# Danio rerio snrpb (Small nuclear ribonucleoprotein-associated protein)

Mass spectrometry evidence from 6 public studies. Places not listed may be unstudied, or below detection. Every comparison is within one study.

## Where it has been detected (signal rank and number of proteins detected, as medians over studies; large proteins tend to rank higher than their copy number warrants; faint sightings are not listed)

PAC2 cells: rank 570 of 6400 (1 study)
endothelial cells: rank 550 of 2000 (1 study)
larval trunk: rank 1400 of 5700 (1 study)
larva: rank 700 of 1300 (1 study)
atrium: rank 2100 of 5300 (1 study)
ventricle: rank 2300 of 5000 (1 study)
sperm: rank 2600 of 4700 (1 study)